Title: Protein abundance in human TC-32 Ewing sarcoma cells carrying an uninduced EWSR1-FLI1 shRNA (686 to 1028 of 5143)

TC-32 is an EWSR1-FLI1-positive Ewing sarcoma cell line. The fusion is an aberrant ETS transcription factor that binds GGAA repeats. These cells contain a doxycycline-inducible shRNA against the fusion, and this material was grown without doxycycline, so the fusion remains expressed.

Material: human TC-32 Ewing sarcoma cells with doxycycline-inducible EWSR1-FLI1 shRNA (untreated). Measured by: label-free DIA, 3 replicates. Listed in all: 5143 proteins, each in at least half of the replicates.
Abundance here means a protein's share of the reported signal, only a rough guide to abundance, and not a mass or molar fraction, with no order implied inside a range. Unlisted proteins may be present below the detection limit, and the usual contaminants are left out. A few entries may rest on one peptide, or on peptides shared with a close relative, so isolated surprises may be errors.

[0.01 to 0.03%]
  ABCF2, ATP-binding cassette sub-family F member 2
  ACAA2, 3-ketoacyl-CoA thiolase, mitochondrial
  ACADM, Medium-chain specific acyl-CoA dehydrogenase, mitochondrial
  ACBD3, Golgi resident protein GCP60
  ACIN1, Apoptotic chromatin condensation inducer in the nucleus
  ACTL6A, Actin-like protein 6A
  ACTR1A, Alpha-centractin
  AHNAK2, Protein AHNAK2
  AIMP1, Aminoacyl tRNA synthase complex-interacting multifunctional protein 1
  AIMP2, Aminoacyl tRNA synthase complex-interacting multifunctional protein 2
  ALDH16A1, Aldehyde dehydrogenase family 16 member A1
  ALDH3A2, Aldehyde dehydrogenase family 3 member A2
  ANP32A, Acidic leucine-rich nuclear phosphoprotein 32 family member A
  ANXA4, Annexin A4
  ANXA7, Annexin A7
  AP1B1, AP-1 complex subunit beta-1
  AP2A2, AP-2 complex subunit alpha-2
  AP2M1, AP-2 complex subunit mu
  AP3B1, AP-3 complex subunit beta-1
  APEH, Acylamino-acid-releasing enzyme
  API5, Apoptosis inhibitor 5
  APOE, Apolipoprotein E
  APRT, Adenine phosphoribosyltransferase
  ARCN1, Coatomer subunit delta
  ARF4, ADP-ribosylation factor 4
  ARFGEF2, Brefeldin A-inhibited guanine nucleotide-exchange protein 2
  ARPC3, Actin-related protein 2/3 complex subunit 3
  ARPC4, Actin-related protein 2/3 complex subunit 4
  ARPC5, Actin-related protein 2/3 complex subunit 5
  ATM, Serine-protein kinase ATM
  ATP5PB, ATP synthase peripheral stalk subunit b, mitochondrial
  ATP5PO, ATP synthase peripheral stalk subunit OSCP, mitochondrial
  ATP6V1C1, V-type proton ATPase subunit C 1
  ATXN2L, Ataxin-2-like protein
  BAZ1B, Tyrosine-protein kinase BAZ1B
  BBS9, Protein PTHB1
  BCLAF1, Bcl-2-associated transcription factor 1
  BOP1, Ribosome biogenesis protein BOP1
  BPNT1, 3'(2'),5'-bisphosphate nucleotidase 1
  BSG, Basigin
  BTF3L4, Transcription factor BTF3 homolog 4
  BZW1, eIF5-mimic protein 2
  CAPNS1, Calpain small subunit 1
  CAST, Calpastatin
  CCDC47, PAT complex subunit CCDC47
  CDC37, Hsp90 co-chaperone Cdc37
  CDC5L, Cell division cycle 5-like protein
  CIRBP, Cold-inducible RNA-binding protein
  CLPTM1, Putative lipid scramblase CLPTM1
  CNOT1, CCR4-NOT transcription complex subunit 1
  CNP, 2',3'-cyclic-nucleotide 3'-phosphodiesterase
  COMT, Catechol O-methyltransferase
  COPE, Coatomer subunit epsilon
  COPS4, COP9 signalosome complex subunit 4
  CORO1B, Coronin-1B
  CORO1C, Coronin-1C
  COX4I1, Cytochrome c oxidase subunit 4 isoform 1, mitochondrial
  CPNE3, Copine-3
  CPSF6, Cleavage and polyadenylation specificity factor subunit 6
  CPSF7, Cleavage and polyadenylation specificity factor subunit 7
  CPT1A, Carnitine O-palmitoyltransferase 1, liver isoform
  CRABP1, Cellular retinoic acid-binding protein 1
  CRKL, Crk-like protein
  CSNK2B, Casein kinase II subunit beta
  CTNNA1, Catenin alpha-1
  CTNND1, Catenin delta-1
  CYB5B, Cytochrome b5 type B
  CYC1, Cytochrome c1, heme protein, mitochondrial
  CYRIA, CYFIP-related Rac1 interactor A
  CYRIB, CYFIP-related Rac1 interactor B
  DARS2, Aspartate--tRNA ligase, mitochondrial
  DAZAP1, DAZ-associated protein 1
  DBR1, Lariat debranching enzyme
  DCTN1, Dynactin subunit 1
  DCTN2, Dynactin subunit 2
  DDX18, ATP-dependent RNA helicase DDX18
  DDX39A, ATP-dependent RNA helicase DDX39A
  DDX42, ATP-dependent RNA helicase DDX42
  DHCR7, 7-dehydrocholesterol reductase
  DHX30, ATP-dependent RNA helicase DHX30
  DIAPH1, Protein diaphanous homolog 1
  DLD, Dihydrolipoyl dehydrogenase, mitochondrial
  DLST, Dihydrolipoyllysine-residue succinyltransferase component of 2-oxoglutarate dehydrogenase complex, mitochondrial
  DNAJA2, DnaJ homolog subfamily A member 2
  DNAJB4, DnaJ homolog subfamily B member 4
  DNAJC7, DnaJ homolog subfamily C member 7
  DNMT1, DNA (cytosine-5)-methyltransferase 1
  DPYSL4, Dihydropyrimidinase-related protein 4
  DUT, Deoxyuridine 5'-triphosphate nucleotidohydrolase, mitochondrial
  DYNC1I2, Cytoplasmic dynein 1 intermediate chain 2
  DYNC1LI1, Cytoplasmic dynein 1 light intermediate chain 1
  DYNC2H1, Cytoplasmic dynein 2 heavy chain 1
  DYNLL1, Dynein light chain 1, cytoplasmic
  ECH1, Delta(3,5)-Delta(2,4)-dienoyl-CoA isomerase, mitochondrial
  ECHS1, Enoyl-CoA hydratase, mitochondrial
  ECPAS, Proteasome adapter and scaffold protein ECM29
  EFHD1, EF-hand domain-containing protein D1
  EIF2A, Eukaryotic translation initiation factor 2A
  EIF3H, Eukaryotic translation initiation factor 3 subunit H
  EIF3J, Eukaryotic translation initiation factor 3 subunit J
  ELP1, Elongator complex protein 1
  ELP3, Elongator complex protein 3
  EMC1, ER membrane protein complex subunit 1
  EMD, Emerin
  EML4, Echinoderm microtubule-associated protein-like 4
  ERAL1, GTPase Era, mitochondrial
  ERP44, Endoplasmic reticulum resident protein 44
  ETFA, Electron transfer flavoprotein subunit alpha, mitochondrial
  ETFB, Electron transfer flavoprotein subunit beta
  EWSR1, RNA-binding protein EWS
  FADS2, Acyl-CoA 6-desaturase
  FARSA, Phenylalanine--tRNA ligase alpha subunit
  FLII, Protein flightless-1 homolog
  FUBP3, Far upstream element-binding protein 3
  GBP2, Guanylate-binding protein 2
  GEMIN5, Gem-associated protein 5
  GET3, ATPase GET3
  GINS1, DNA replication complex GINS protein PSF1
  GKAP1, G kinase-anchoring protein 1
  GLOD4, Glyoxalase domain-containing protein 4
  GLS, Glutaminase kidney isoform, mitochondrial
  GNAI2, Guanine nucleotide-binding protein G(i) subunit alpha-2
  GNAI3, Guanine nucleotide-binding protein G(i) subunit alpha-3
  GOT1, Aspartate aminotransferase, cytoplasmic
  GPATCH4, G patch domain-containing protein 4
  GPS1, COP9 signalosome complex subunit 1
  GSN, Gelsolin
  GSPT1, Eukaryotic peptide chain release factor GTP-binding subunit ERF3A
  GSTM2, Glutathione S-transferase Mu 2
  GTPBP4, GTP-binding protein 4
  H3-3A, Histone H3.3
  H3C1, Histone H3.1
  HARS1, Histidine--tRNA ligase, cytoplasmic
  HAT1, Histone acetyltransferase type B catalytic subunit
  HCFC1, Host cell factor 1
  HDAC2, Histone deacetylase 2
  HECTD1, E3 ubiquitin-protein ligase HECTD1
  HERC4, Probable E3 ubiquitin-protein ligase HERC4
  HNRNPAB, Heterogeneous nuclear ribonucleoprotein A/B
  HNRNPH2, Heterogeneous nuclear ribonucleoprotein H2
  HPRT1, Hypoxanthine-guanine phosphoribosyltransferase
  HSD17B12, Very-long-chain 3-oxoacyl-CoA reductase
  HSPA2, Heat shock-related 70 kDa protein 2
  IDI1, Isopentenyl-diphosphate Delta-isomerase 1
  INTS15, Integrator complex subunit 15
  IQGAP2, Ras GTPase-activating-like protein IQGAP2
  KALRN, Kalirin
  KDM1A, Lysine-specific histone demethylase 1A
  KDSR, 3-ketodihydrosphingosine reductase
  KPNA4, Importin subunit alpha-3
  KTN1, Kinectin
  LAMA3, Laminin subunit alpha-3
  LANCL1, Glutathione S-transferase LANCL1
  LAP3, Cytosol aminopeptidase
  LBR, Delta(14)-sterol reductase LBR
  LETM1, Mitochondrial proton/calcium exchanger protein
  LIG1, DNA ligase 1
  LMAN2, Vesicular integral-membrane protein VIP36
  LRBA, Lipopolysaccharide-responsive and beige-like anchor protein
  LRRC47, Leucine-rich repeat-containing protein 47
  LSS, Lanosterol synthase
  LUC7L2, Putative RNA-binding protein Luc7-like 2
  MAN2C1, Alpha-mannosidase 2C1
  MAP1A, Microtubule-associated protein 1A
  MAP1B, Microtubule-associated protein 1B
  MAPK1, Mitogen-activated protein kinase 1
  MARCKSL1, MARCKS-related protein
  MGST3, Glutathione S-transferase 3, mitochondrial
  MKI67, Proliferation marker protein Ki-67
  MMS22L, Protein MMS22-like
  MOV10, Helicase MOV-10
  MRPL45, Large ribosomal subunit protein mL45
  MSH6, DNA mismatch repair protein Msh6
  MTA2, Metastasis-associated protein MTA2
  MTREX, Exosome RNA helicase MTR4
  NAE1, NEDD8-activating enzyme E1 regulatory subunit
  NAP1L4, Nucleosome assembly protein 1-like 4
  NAT10, RNA cytidine acetyltransferase
  NCAPD2, Condensin complex subunit 1
  NCF2, Neutrophil cytosol factor 2
  NCOR2, Nuclear receptor corepressor 2
  NDUFS2, NADH dehydrogenase [ubiquinone] iron-sulfur protein 2, mitochondrial
  NEDD4L, E3 ubiquitin-protein ligase NEDD4-like
  NLE1, Notchless protein homolog 1
  NME2, Nucleoside diphosphate kinase B
  NMT1, Glycylpeptide N-tetradecanoyltransferase 1
  NOLC1, Nucleolar and coiled-body phosphoprotein 1
  NOP58, Nucleolar protein 58
  NPEPPS, Puromycin-sensitive aminopeptidase
  NPLOC4, Nuclear protein localization protein 4 homolog
  NSF, Vesicle-fusing ATPase
  NUDT21, Cleavage and polyadenylation specificity factor subunit 5
  NUDT5, ADP-sugar pyrophosphatase
  NUP133, Nuclear pore complex protein Nup133
  NUP155, Nuclear pore complex protein Nup155
  NUP50, Nuclear pore complex protein Nup50
  NUP62, Nuclear pore glycoprotein p62
  NUP93, Nuclear pore complex protein Nup93
  OAT, Ornithine aminotransferase, mitochondrial
  OXCT1, Succinyl-CoA:3-ketoacid coenzyme A transferase 1, mitochondrial
  PADI2, Protein-arginine deiminase type-2
  PAFAH1B1, Platelet-activating factor acetylhydrolase IB subunit beta
  PAFAH1B3, Platelet-activating factor acetylhydrolase IB subunit alpha1
  PAK2, Serine/threonine-protein kinase PAK 2
  PAPSS1, Bifunctional 3'-phosphoadenosine 5'-phosphosulfate synthase 1
  PARD3, Partitioning defective 3 homolog
  PBK, Lymphokine-activated killer T-cell-originated protein kinase
  PBXIP1, Pre-B-cell leukemia transcription factor-interacting protein 1
  PDCD4, Programmed cell death protein 4
  PDE12, 2',5'-phosphodiesterase 12
  PDHA1, Pyruvate dehydrogenase E1 component subunit alpha, somatic form, mitochondrial
  PFKL, ATP-dependent 6-phosphofructokinase, liver type
  PGAM4, Probable phosphoglycerate mutase 4
  PGLS, 6-phosphogluconolactonase
  PGM2, Phosphopentomutase
  PHYHD1, Phytanoyl-CoA dioxygenase domain-containing protein 1
  PMVK, Phosphomevalonate kinase
  PPA2, Inorganic pyrophosphatase 2, mitochondrial
  PPHLN1, Periphilin-1
  PPM1B, Protein phosphatase 1B
  PPM1G, Protein phosphatase 1G
  PPWD1, Peptidylprolyl isomerase domain and WD repeat-containing protein 1
  PRDX4, Peroxiredoxin-4
  PRDX5, Peroxiredoxin-5, mitochondrial
  PREP, Prolyl endopeptidase
  PRPF6, Pre-mRNA-processing factor 6
  PRXL2A, Peroxiredoxin-like 2A
  PSIP1, PC4 and SFRS1-interacting protein
  PSMA3, Proteasome subunit alpha type-3
  PSMA7, Proteasome subunit alpha type-7
  PSMB2, Proteasome subunit beta type-2
  PSMB3, Proteasome subunit beta type-3
  PSMB5, Proteasome subunit beta type-5
  PSMD12, 26S proteasome non-ATPase regulatory subunit 12
  PSMD14, 26S proteasome non-ATPase regulatory subunit 14
  PSMD4, 26S proteasome non-ATPase regulatory subunit 4
  PSMD6, 26S proteasome non-ATPase regulatory subunit 6
  PSME3, Proteasome activator complex subunit 3
  PSPC1, Paraspeckle component 1
  PTMS, Parathymosin
  RAB10, Ras-related protein Rab-10
  RAB14, Ras-related protein Rab-14
  RAB21, Ras-related protein Rab-21
  RAB2A, Ras-related protein Rab-2A
  RAB5C, Ras-related protein Rab-5C
  RAC1, Ras-related C3 botulinum toxin substrate 1
  RBBP4, Histone-binding protein RBBP4
  RBBP7, Histone-binding protein RBBP7
  RBM12, RNA-binding protein 12
  RBM25, RNA-binding protein 25
  RBM3, RNA-binding protein 3
  RBM39, RNA-binding protein 39
  RBM8A, RNA-binding protein 8A
  RCC1, Regulator of chromosome condensation
  RCC2, Protein RCC2
  RDH11, Retinol dehydrogenase 11
  REM1, GTP-binding protein REM 1
  RO60, RNA-binding protein RO60
  RPAP3, RNA polymerase II-associated protein 3
  RPL34, Large ribosomal subunit protein eL34
  RPL37A, Large ribosomal subunit protein eL43
  RPRD2, Regulation of nuclear pre-mRNA domain-containing protein 2
  RPS12, Small ribosomal subunit protein eS12
  RRP12, RRP12-like protein
  RSBN1L, Lysine-specific demethylase RSBN1L
  RSL1D1, Ribosomal L1 domain-containing protein 1
  RTRAF, RNA transcription, translation and transport factor protein
  S100A6, Protein S100-A6
  SACS, Sacsin
  SAMD9, Sterile alpha motif domain-containing protein 9
  SAR1A, Small COPII coat GTPase SAR1A
  SART3, Spliceosome associated factor 3, U4/U6 recycling protein
  SCYL2, SCY1-like protein 2
  SDCBP, Syntenin-1
  SEC22B, Vesicle-trafficking protein SEC22b
  SEC24C, Protein transport protein Sec24C
  SETX, Probable helicase senataxin
  SF3A3, Splicing factor 3A subunit 3
  SF3B4, Splicing factor 3B subunit 4
  SFXN1, Sideroflexin-1
  SLC1A5, Neutral amino acid transporter B(0)
  SLC25A4, ADP/ATP translocase 1
  SMAP, Small acidic protein
  SMC2, Structural maintenance of chromosomes protein 2
  SNRNP40, U5 small nuclear ribonucleoprotein 40 kDa protein
  SNRPA1, U2 small nuclear ribonucleoprotein A'
  SNRPD1, Small nuclear ribonucleoprotein Sm D1
  SNRPE, Small nuclear ribonucleoprotein E
  SNX5, Sorting nexin-5
  SPART, Spartin
  SRP14, Signal recognition particle 14 kDa protein
  SRP54, Signal recognition particle subunit SRP54
  SRP72, Signal recognition particle subunit SRP72
  STAT1, Signal transducer and activator of transcription 1-alpha/beta
  STAT3, Signal transducer and activator of transcription 3
  STMN1, Stathmin
  STT3A, Dolichyl-diphosphooligosaccharide--protein glycosyltransferase subunit STT3A
  SUGT1, Protein SGT1 homolog
  SUPT5H, Transcription elongation factor SPT5
  SURF4, Surfeit locus protein 4
  SYNE1, Nesprin-1
  TBCB, Tubulin-folding cofactor B
  TBCD, Tubulin-specific chaperone D
  TCF25, Ribosome quality control complex subunit TCF25
  TENM4, Teneurin-4
  TFG, Protein TFG
  THOP1, Thimet oligopeptidase
  TIPARP, Protein mono-ADP-ribosyltransferase TIPARP
  TIPRL, TIP41-like protein
  TMPO, Lamina-associated polypeptide 2, isoform alpha
  TOMM22, Mitochondrial import receptor subunit TOM22 homolog
  TOMM40, Mitochondrial import receptor subunit TOM40 homolog
  TOMM70, Mitochondrial import receptor subunit TOM70
  TOPBP1, DNA topoisomerase 2-binding protein 1
  TPD52, Tumor protein D52
  TPM4, Tropomyosin alpha-4 chain
  TPP2, Tripeptidyl-peptidase 2
  TRAM1, Translocating chain-associated membrane protein 1
  TRAPPC12, Trafficking protein particle complex subunit 12
  TSN, Translin
  TUBA4A, Tubulin alpha-4A chain
  TUBA8, Tubulin alpha-8 chain
  TUBAL3, Tubulin alpha chain-like 3
  TXLNA, Alpha-taxilin
  TXN, Thioredoxin
  TXNL1, Thioredoxin-like protein 1
  TYMS, Thymidylate synthase
  U2SURP, U2 snRNP-associated SURP motif-containing protein
  UBE2I, SUMO-conjugating enzyme UBC9
  UBE2K, Ubiquitin-conjugating enzyme E2 K
  UCHL5, Ubiquitin carboxyl-terminal hydrolase isozyme L5
  UNC45A, Protein unc-45 homolog A
  URB1, Nucleolar pre-ribosomal-associated protein 1
  VAPA, Vesicle-associated membrane protein-associated protein A
  VWA8, von Willebrand factor A domain-containing protein 8
  WAPL, Wings apart-like protein homolog
  XPO5, Exportin-5
  XPO7, Exportin-7
  XPOT, Exportin-T
  XRN2, 5'-3' exoribonuclease 2
  YME1L1, ATP-dependent zinc metalloprotease YME1L1
  ZC3HAV1, Zinc finger CCCH-type antiviral protein 1
  ZFYVE19, Abscission/NoCut checkpoint regulator